Saccharomyces cerevisiae GCS1 ADP-ribosylation factor GTPase-activating protein GCS1 [P35197]

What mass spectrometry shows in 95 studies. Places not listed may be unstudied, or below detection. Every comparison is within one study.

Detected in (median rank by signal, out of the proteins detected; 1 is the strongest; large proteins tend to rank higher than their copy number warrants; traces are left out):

• cultured cells | no. 710 of 3000 (83 studies, middle half 540 to 930)
• colonies | no. 780 of 2500 (1 study)
• meiotic cells | no. 1000 of 2600 (1 study)

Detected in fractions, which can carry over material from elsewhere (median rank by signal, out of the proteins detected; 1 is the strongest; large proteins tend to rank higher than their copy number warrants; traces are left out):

• cultured cells, nucleus | no. 300 of 3300 (1 study)
• cultured cells, size-exclusion fraction 5 (high molecular weight) | no. 150 of 610 (1 study)
• cultured cells, size-exclusion fraction 6 (high molecular weight) | no. 170 of 580 (1 study)
• cultured cells, crude membranes | no. 600 of 3500 (1 study)
• cultured cells, carbonate-washed membranes | no. 550 of 2900 (1 study)
• cultured cells, insoluble fraction | no. 590 of 3000 (2 studies, 550 to 620)
• cultured cells, chromatin | no. 1200 of 4300 (2 studies, 1000 to 1400)

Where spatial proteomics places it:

• cytosol | yeast cells

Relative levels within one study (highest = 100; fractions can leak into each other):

• fractions of cultured cells: whole 100, carbonate-washed membranes 99, crude membranes 85, ER membranes, Rtn1 immunoisolation 39
• fractions of cultured cells: 30 kDa filter retentate 100, 50 kDa filter retentate 53, 100 kDa filter retentate 41
• fractions of cultured cells: cytosol 100, 1,000 g pellet 80, 6,000 g pellet 78, 12,000 g pellet 78, down to 78,000 g pellet 29

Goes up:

• nitrogen limitation (C/N 30) vs carbon limitation, in Saccharomyces cerevisiae chemostat cultures at dilution rate 0.2 per hour: 1.5× (n=2)
• nitrogen limitation (C/N 50) vs carbon limitation, in Saccharomyces cerevisiae chemostat cultures at dilution rate 0.2 per hour: 1.8× (n=2)
• nitrogen limitation (C/N 115) vs carbon limitation, in Saccharomyces cerevisiae chemostat cultures at dilution rate 0.2 per hour: 1.9× (n=2)

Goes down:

• ethanol vs glucose as carbon source, wild type, in Saccharomyces cerevisiae cells: 1.6× (n=4)

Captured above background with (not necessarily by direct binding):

• Pex3-TurboID pull-down vs control without TurboID, both with 100 µM biotin for 3 h, in streptavidin pull-downs from Saccharomyces cerevisiae cells overexpressing Pex3 under the TEF1 promoter, grown in YPAD with biotin: 5.2× (n=3)
• TurboID-V5-Rts3 vs TurboID-V5-Envy, in streptavidin pull-downs from biotin-labelled Saccharomyces cerevisiae cells treated with rapamycin (200 ng/ml, 30 min): 2.6× (n=3)

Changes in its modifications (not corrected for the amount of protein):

• S141 phosphorylation (P35197): nitrogen starvation vs exponential growth, wild type, in Saccharomyces cerevisiae wild-type cells grown in synthetic dextrose complete medium: 2.8× higher (n=6)
• S157 phosphorylation (P35197): rapamycin for 1 h vs untreated, in npr1 deletion cells, in Saccharomyces cerevisiae cells grown in synthetic dextrose complete medium: 2.8× higher (n=3)
• S157 phosphorylation (P35197): nocodazole mitotic arrest (90 min) vs early S-phase (30 min) after release from G1, in W303 Saccharomyces cerevisiae cells synchronized in G1 with alpha factor and released: 1.9× higher (n=3)
• S157 phosphorylation (P35197): PKA inhibitor vs untreated, in exponential growth, in Saccharomyces cerevisiae cells grown in SD medium: 3.2× higher (n=3)
• S157 phosphorylation (P35197): 8 days of starvation vs exponential growth, both untreated, in Saccharomyces cerevisiae cells grown in SD medium: 3.1× higher (n=3)
• S157 phosphorylation (P35197): heat shock vs exponential growth, both untreated, in Saccharomyces cerevisiae cells grown in SD medium: 2.6× higher (n=3)
• S157 phosphorylation (P35197): nitrogen starvation vs exponential growth, wild type, in Saccharomyces cerevisiae wild-type cells grown in synthetic dextrose complete medium: 2.8× higher (n=6)
• S157 phosphorylation (P35197): starvation vs exponential growth, in Saccharomyces cerevisiae BY4741 cells: 8.1× higher (n=2)
• S168 phosphorylation (P35197): nocodazole mitotic arrest (90 min) vs early S-phase (30 min) after release from G1, in W303 Saccharomyces cerevisiae cells synchronized in G1 with alpha factor and released: 1.3× higher (n=3)
• S168 phosphorylation (P35197): 8 days of starvation vs exponential growth, both untreated, in Saccharomyces cerevisiae cells grown in SD medium: 6.7× higher (n=3)
• S168 phosphorylation (P35197): nitrogen starvation vs exponential growth, wild type, in Saccharomyces cerevisiae wild-type cells grown in synthetic dextrose complete medium: 1.9× higher (n=6)
• S174 phosphorylation (P35197): rapamycin for 1 h vs untreated, in npr1 deletion cells, in Saccharomyces cerevisiae cells grown in synthetic dextrose complete medium: 3.2× higher (n=3)
• S174 phosphorylation (P35197): nitrogen starvation vs exponential growth, wild type, in Saccharomyces cerevisiae wild-type cells grown in synthetic dextrose complete medium: 3.9× higher (n=6)
• S260 phosphorylation (P35197): nocodazole mitotic arrest (90 min) vs early S-phase (30 min) after release from G1, in W303 Saccharomyces cerevisiae cells synchronized in G1 with alpha factor and released: 1.4× lower (n=3)
• S260 phosphorylation (P35197): starvation vs exponential growth, in Saccharomyces cerevisiae BY4741 cells: 10× higher (n=2)
• S322 phosphorylation (P35197): starvation vs exponential growth, in Saccharomyces cerevisiae BY4741 cells: 2.3× higher (n=2)
• T146 phosphorylation (P35197): nitrogen starvation vs exponential growth, wild type, in Saccharomyces cerevisiae wild-type cells grown in synthetic dextrose complete medium: 3.3× higher (n=6)
• T151 phosphorylation (P35197): 8 days of starvation vs exponential growth, both untreated, in Saccharomyces cerevisiae cells grown in SD medium: quantified only in day 8 untreated (n=3)
• T151 phosphorylation (P35197): nitrogen starvation vs exponential growth, wild type, in Saccharomyces cerevisiae wild-type cells grown in synthetic dextrose complete medium: 1.8× lower (n=6)
• T161 phosphorylation (P35197): rim15 deletion vs wild type, both treated with rapamycin for 1 h, in Saccharomyces cerevisiae cells grown in synthetic dextrose complete medium: 3.3× lower (n=3)
• T161 phosphorylation (P35197): rapamycin for 1 h vs untreated, in npr1 deletion cells, in Saccharomyces cerevisiae cells grown in synthetic dextrose complete medium: 3.4× higher (n=3)
• T161 phosphorylation (P35197): nocodazole mitotic arrest (90 min) vs early S-phase (30 min) after release from G1, in W303 Saccharomyces cerevisiae cells synchronized in G1 with alpha factor and released: 2.6× lower (n=3)
• T161 phosphorylation (P35197): nitrogen starvation vs exponential growth, wild type, in Saccharomyces cerevisiae wild-type cells grown in synthetic dextrose complete medium: 3.4× higher (n=6)
• T161 phosphorylation (P35197): starvation vs exponential growth, in Saccharomyces cerevisiae BY4741 cells: 10× higher (n=2)
• T170 phosphorylation (P35197): rim15 deletion vs wild type, both treated with rapamycin for 1 h, in Saccharomyces cerevisiae cells grown in synthetic dextrose complete medium: 2.3× lower (n=3)
• T170 phosphorylation (P35197): rapamycin for 1 h vs untreated, in npr1 deletion cells, in Saccharomyces cerevisiae cells grown in synthetic dextrose complete medium: 2.6× higher (n=3)
• T170 phosphorylation (P35197): 8 days of starvation vs exponential growth, both untreated, in Saccharomyces cerevisiae cells grown in SD medium: 2.7× higher (n=3)
• T170 phosphorylation (P35197): nitrogen starvation vs exponential growth, wild type, in Saccharomyces cerevisiae wild-type cells grown in synthetic dextrose complete medium: 5.1× higher (n=6)
• T170 phosphorylation (P35197): starvation vs exponential growth, in Saccharomyces cerevisiae BY4741 cells: 7.5× higher (n=2)
• T328 phosphorylation (P35197): nitrogen starvation vs exponential growth, wild type, in Saccharomyces cerevisiae wild-type cells grown in synthetic dextrose complete medium: 2.3× lower (n=6)